## Ophthalmic acid

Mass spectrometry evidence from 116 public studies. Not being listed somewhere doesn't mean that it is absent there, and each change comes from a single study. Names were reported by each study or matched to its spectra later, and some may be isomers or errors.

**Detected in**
* liver (Mus musculus): 12 studies
* blood serum (Mus musculus): 10 studies
* blood plasma (Mus musculus): 8 studies
* feces (Mus musculus): 3 studies
* lung (Mus musculus): 3 studies
* kidney (Mus musculus): 3 studies
* skeletal muscle (Bos taurus): 2 studies
* L1 larva (Caenorhabditis elegans): 2 studies
* liver (Homo sapiens): 2 studies
* blood (Homo sapiens): 2 studies
* blood serum (Homo sapiens): 2 studies
* red blood cells (Homo sapiens): 2 studies
* feces (Homo sapiens): 2 studies
* urine (Mus musculus): 2 studies
* heart (Mus musculus): 2 studies
* cecal contents (Mus musculus): 2 studies
* gastrocnemius muscle (Mus musculus): 2 studies
* right ventricle (Rattus norvegicus): 2 studies
* eggs (Aedes albopictus): 1 study
* whole animal (Caenorhabditis elegans): 1 study
* cultured cells (Cryptococcus neoformans): 1 study
* larva (Danio rerio): 1 study
* latex (Hevea brasiliensis): 1 study
* pancreas (Homo sapiens): 1 study
* scalp (Homo sapiens): 1 study
* keratinocytes (Homo sapiens): 1 study
* melanoma cells (Homo sapiens): 1 study
* fibroblasts (Homo sapiens): 1 study
* BeWo cells (Homo sapiens): 1 study
* muscle (Homo sapiens): 1 study
* HK-2 cells (Homo sapiens): 1 study
* 786-O cells (Homo sapiens): 1 study
* 786-M1A cells (Homo sapiens): 1 study
* 786-M2A cells (Homo sapiens): 1 study
* HOG cells (Homo sapiens): 1 study
* blood plasma (Homo sapiens): 1 study
* neutrophils (Homo sapiens): 1 study
* fallopian tube epithelial cells (Homo sapiens): 1 study
* ovarian cancer cells (Homo sapiens): 1 study
* left ventricle (Homo sapiens): 1 study
* prostate tumor xenograft (Homo sapiens with Mus musculus): 1 study
* skin-derived cells (Homo sapiens): 1 study
* U2OS cells (Homo sapiens): 1 study
* lymphoblastoid cells (Homo sapiens): 1 study
* red blood cells (Homo sapiens with Plasmodium falciparum): 1 study
* IMR-90 cells (Homo sapiens): 1 study
* A549 cells (Homo sapiens): 1 study
* H1299 cells (Homo sapiens): 1 study
* clear cell renal cell carcinoma (Homo sapiens): 1 study
* kidney (Homo sapiens): 1 study
* lymphoblastoid cell lines (Homo sapiens): 1 study
* iPSC-derived forebrain excitatory neurons (Homo sapiens): 1 study
* glioma stem cells (Homo sapiens): 1 study
* gut (Mus musculus): 1 study
* brain (Mus musculus): 1 study
* hindbrain (Mus musculus): 1 study
* feces (Mus musculus with Bacteroides acidifaciens): 1 study
* feces (Mus musculus with Clostridia): 1 study
* feces (Mus musculus with Escherichia coli): 1 study
* placenta (Mus musculus): 1 study
* blood (Mus musculus): 1 study
* C2C12 myoblasts (Mus musculus): 1 study
* kidney cortex (Mus musculus): 1 study
* CD8+ T cells (Mus musculus): 1 study
* small intestine contents (Mus musculus): 1 study
* blood serum (Mus musculus with Anaerostipes sp.): 1 study
* blood serum (Mus musculus with Citrobacter portucalensis): 1 study
* urine (Mus musculus with Bacteroides thetaiotaomicron with Collinsella aerofaciens with Eubacterium rectale with Parabacteroides distasonis with Edwardsiella tarda): 1 study
* urine (Mus musculus with Bacteroides thetaiotaomicron with Collinsella aerofaciens with Eubacterium rectale with Parabacteroides distasonis with Edwardsiella tarda with Clostridium sporogenes): 1 study
* feces (Mus musculus with Anaerostipes sp.): 1 study
* feces (Mus musculus with Citrobacter portucalensis): 1 study
* urine (Mus musculus with Anaerostipes sp.): 1 study
* urine (Mus musculus with Citrobacter portucalensis): 1 study
* cecal contents (Mus musculus with Citrobacter portucalensis): 1 study
* blood plasma (Mus musculus with Plasmodium chabaudi): 1 study
* CD4+ T cells (Mus musculus): 1 study
* cecum (Mus musculus): 1 study
* cecum (Mus musculus with microbial community): 1 study
* intestinal epithelial cells (Mus musculus): 1 study
* Fh1fl/fl cells (Mus musculus): 1 study
* Fh1-/- cells (Mus musculus): 1 study
* kidney epithelial cells (Mus musculus): 1 study
* mesenchymal stem cells (Mus musculus): 1 study
* hypothalamus neurons (Mus musculus): 1 study
* spleen (Mus musculus): 1 study
* cultured kidney cells (Mus musculus): 1 study
* small intestine (Mus musculus): 1 study
* embryonic liver (Mus musculus): 1 study
* embryonic cerebrospinal fluid (Mus musculus): 1 study
* colon mucosa (Mus musculus): 1 study
* extraocular muscle (Mus musculus): 1 study
* extensor digitorum longus muscle (Mus musculus): 1 study
* soleus muscle (Mus musculus): 1 study
* lung tumor-derived cell lines (Mus musculus): 1 study
* 3T3-L1 cells (Mus musculus): 1 study
* small cell lung cancer cells (Mus musculus): 1 study
* rumen fluid (Ovis aries): 1 study
* cultured cells (Prochlorococcus marinus): 1 study
* cultured cells (Prochlorococcus marinus with Prochlorococcus phage P-SSP7): 1 study
* liver (Rattus norvegicus): 1 study
* hippocampus (Rattus norvegicus): 1 study
* blood plasma (Rattus norvegicus): 1 study
* adult female worms (Schistosoma mansoni): 1 study
* blood plasma (Tamiasciurus hudsonicus): 1 study
* gut (microbial community with Mus musculus): 1 study
* small intestine contents (microbial community with Mus musculus): 1 study
* seawater (microbial community): 1 study
* sea ice (microbial community): 1 study
* lake water column (microbial community): 1 study

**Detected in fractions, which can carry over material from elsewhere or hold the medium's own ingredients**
* cultured cells, culture medium (Escherichia coli): 1 study
* liver interstitial fluid, interstitial fluid (Mus musculus): 1 study
* lung interstitial fluid, interstitial fluid (Mus musculus): 1 study
* mesenchymal stem cells, cytosol (Mus musculus): 1 study
* mesenchymal stem cells, mitochondria (Mus musculus): 1 study
* surface seawater, particulate matter (microbial community): 1 study

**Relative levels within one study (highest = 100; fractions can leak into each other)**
* Mus musculus: liver 100, lung 10, kidney 10, heart 2
* Mus musculus: liver interstitial fluid interstitial fluid 100, lung interstitial fluid interstitial fluid 13, heart interstitial fluid interstitial fluid 5, kidney interstitial fluid interstitial fluid 1
* Homo sapiens: HK-2 cells 100, 786-M2A cells 47, 786-M1A cells 34, 786-O cells 28

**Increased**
* mouse 3T3-L1 cells; MDI differentiation day 2 vs undifferentiated: 4.8x (n=3)
* mouse 3T3-L1 cells; Idh3b siRNA vs control siRNA, day 7 of differentiation: 2.6x (n=3)
* mouse 3T3-L1 cells; dimethyl-α-KG vs none, Idh3b siRNA, day 7 of differentiation: 1.5x (n=3)
* serum of adult male Swiss Webster mice; conventional microbiota vs germ-free: 12x (n=3)
* serum of 14-week-old male mice; sulfur amino acid restricted diet vs control diet, in wild type mice: 7.5x (n=6)
* CD8+ T cells purified from mouse spleen and stimulated with anti-CD3 for 72 h; Sirt2 knockout vs wild type: 2.7x (n=4)
* cecal contents of adult C57BL/6 mice; streptomycin treatment vs untreated: 26x (n=4)
* cecal contents of germ-free BALB/c mice; fiber-rich vs fiber-free diet, both germ-free: 5.9x (n=4)
* cecal contents of BALB/c mice colonized with a 14-member synthetic human gut microbiota; fiber-rich vs fiber-free diet, both colonized with 14SM: 4.6x (n=4)
* human cultured cells stably transduced with lentivirus; Noxa knockdown vs control lentivirus: 2.2x (n=3)
* Cryptococcus neoformans H99 cells grown in liquid culture; 20 mM phosphate vs low phosphate, both low-iron, 6 h: 1.7x (n=4)
* feces of adult male Swiss Webster mice; conventional microbiota vs germ-free: 1.5x (n=3)
* gastrocnemius muscle of 4-month-old male C57BL/6J mice; 48 h fasting vs control: 4.7x (n=4)
* heart of symptomatic mice; CHCHD10 S59L/+ knock-in vs wild type: 3.2x (n=12)
* human HOG oligodendroglioma cells expressing empty vector; BAY 2402234 vs DMSO, in empty-vector cells: 2.2x (n=8)
* human HOG oligodendroglioma cells expressing IDH1 R132H; BAY 2402234 vs DMSO, in IDH1 R132H cells: 1.9x (n=8)
* kidneys of newborn (P0) mice; prenatal rapamycin vs vehicle in Tsc1 knockout: 1.9x (n=5)
* kidney cortex of adult male C57BL/6 mice; TRACK transgenic vs wild type, both on regular chow: 3.6x (n=4)
* whole 7-day-old zebrafish larvae; ndufs2-/- vs wild type: 1.8x (n=3)
* liver of 12-week-old mice; SPF microbiota colonization vs germ-free: 3.3x (n=7)
* liver of adult male and female C57BL/6J mice; high-fat diet with 1.5% BHA vs high-fat diet alone: 22x (n=14)
* lungs of 10-week-old female WT C57BL/6J mice; ozone (2 ppm, 3 h) vs room air in WT mice: 2.1x (n=8)
* right ventricular free wall of adult male rats; monocrotaline with vehicle vs control: 2.2x (n=10)
* cooked pectoralis profundus muscle of Black Angus cattle; pasture-finished vs grain-finished: 3.1x (n=18)
* longissimus dorsi muscle (ribeye) of Black Angus cattle; grass-fed (pasture-finished) vs grain-fed: 2.3x (n=8)
* lower small intestine contents of adult C57BL/6 mice; streptomycin treatment vs untreated: 3.7x (n=4)
* particulate matter collected on 0.2 µm filters from surface seawater off Hawai'i Island; geothermally impacted station 2 vs station 4: 2.7x (n=3)
* human U2OS osteosarcoma cells with AP20187-dimerizable PERK; AP20187 24 h vs vehicle, wild-type ATF4: 1.6x (n=3)

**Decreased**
* mouse 3T3-L1 cells; MDI differentiation day 4 vs undifferentiated: 3.5x (n=3)
* mouse 3T3-L1 cells; MDI differentiation day 8 vs undifferentiated: 4.1x (n=3)
* human 786-M1A clear cell renal carcinoma metastatic cells cultured in Plasmax with 2.5% FBS vs human HK2 renal proximal tubule epithelial cells cultured in Plasmax with 2.5% FBS; 786-M1A ccRCC cells vs HK2 renal epithelial cells: 2.1x (n=12)
* human 786-M2A clear cell renal carcinoma metastatic cells cultured in Plasmax with 2.5% FBS vs human HK2 renal proximal tubule epithelial cells cultured in Plasmax with 2.5% FBS; 786-M2A ccRCC cells vs HK2 renal epithelial cells: 1.6x (n=12)
* human 786-O clear cell renal carcinoma cells cultured in Plasmax with 2.5% FBS vs human HK2 renal proximal tubule epithelial cells cultured in Plasmax with 2.5% FBS; 786-O ccRCC cells vs HK2 renal epithelial cells: 2.8x (n=12)
* EDTA blood plasma of 10-month-old male db/db mice vs EDTA blood plasma of 10-month-old male db/m mice; db/db diabetic vs db/m control, both at night (ZT17): 3.5x (n=3)
* serum of adult male C57BL/6J mice; antibiotic cocktail vs normal drinking water, both exposed to air: 2x (n=7)
* serum of patients tested for SARS-CoV-2; severe COVID-19 vs SARS-CoV-2 negative: 3.3x (n=15)
* cecal contents of adult male Swiss Webster mice; Citrobacter portucalensis mono-colonization vs germ-free: 3.5x (n=8)
* cecum content of 12-week-old mice; simplified microbiota colonization vs germ-free: 5.3x (n=8)
* cecum content of 12-week-old mice; SPF microbiota colonization vs germ-free: 7x (n=7)
* non-axenic Prochlorococcus MED4 cultures with associated heterotrophic bacteria; high-dose P-SSP7 infection vs no virus, 24 h: 3.8x (n=3)
* non-axenic Prochlorococcus MED4 cultures with associated heterotrophic bacteria; high-dose P-SSP7 infection vs no virus, 36 h: 30x (n=3)
* non-axenic Prochlorococcus MED4 cultures with associated heterotrophic bacteria; low-dose P-SSP7 infection vs no virus, 48 h: 11x (n=3)
* feces of germ-free C57BL/6 mice; Bacteroides acidifaciens colonization vs germ-free: 3.8x (n=4)
* feces of germ-free C57BL/6 mice; Clostridia consortium colonization vs germ-free: 15x (n=4)
* feces of germ-free C57BL/6 mice; Escherichia coli colonization vs germ-free: 1.8x (n=3)
* feces of gnotobiotic C57BL/6 mice colonized with ulcerative colitis patient gut microbiota; healthy human fecal microbiota transplantation vs untreated: quantified only in no FMT (n=9)
* feces of adult male Swiss Webster mice; Citrobacter portucalensis mono-colonization vs germ-free: 2.3x (n=8)
* mouse Fh1-/- kidney-derived cell clones CL1 and CL19 vs mouse Fh1fl/fl kidney-derived cells; Fh1 knockout vs Fh1fl/fl, both with non-targeting siRNA: 6x (n=5)
* human iPSC-derived forebrain excitatory neurons after 4 weeks of maturation; fragile X syndrome vs isogenic control: 2.2x (n=3)
* Fh1 floxed mouse kidney epithelial cells expressing Cas9; Fh1 knockout vs Fh1 floxed, both with Cas9 only: 11x (n=3)
* Fh1 floxed mouse kidney epithelial cells expressing Cas9; Hira guide RNA sg1Hira vs Cas9 only, in Fh1 knockout cells: 1.7x (n=3)
* Fh1 floxed mouse kidney epithelial cells expressing Cas9; Fh1 knockout vs Fh1 floxed, both with Cas9 only: 40x (n=3)
* liver of adult mice; intermittent fasting vs ad libitum feeding, in wild-type mice: 4.3x (n=4)
* liver of adult mice; intermittent fasting vs ad libitum feeding, in Tbx3 knockout mice: 4.4x (n=3)
* lungs of 10-week-old female db/db mice vs lungs of 10-week-old female WT C57BL/6J mice; db/db vs WT, both exposed to room air: 2x (n=8)
* cytosolic fraction of mouse bone marrow mesenchymal stem cells, cultured; hypoxia vs normoxia: 2.4x (n=4)
* particulate matter from incubated surface seawater microbial community, western Antarctic Peninsula; 3 °C and salinity 21 vs 0 °C and salinity 35: 1.7x (n=3)
* urine of adult male Swiss Webster mice; five-member bacterial community vs germ-free: 1.7x (n=3)
* urine of adult male Swiss Webster mice; six-member bacterial community vs germ-free: 1.8x (n=3)
* urine of adult male Swiss Webster mice; conventional microbiota vs germ-free: 3.1x (n=3)
* whole Caenorhabditis elegans worms; fasting for 4 hours vs fed ad libitum: 2.2x (n=3)

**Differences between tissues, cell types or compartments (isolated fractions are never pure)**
* Mus musculus; kidney vs heart: 3.6x higher (n=8)
* Mus musculus interstitial fluid; kidney vs heart interstitial fluid: 17x lower (n=8)
* Mus musculus; liver vs heart: 50x higher (n=8)
* Mus musculus interstitial fluid; liver vs heart interstitial fluid: 15x higher (n=8)
* Mus musculus; lung vs heart: 5.7x higher (n=7)
* Mus musculus interstitial fluid; lung vs heart interstitial fluid: 3.5x higher (n=8)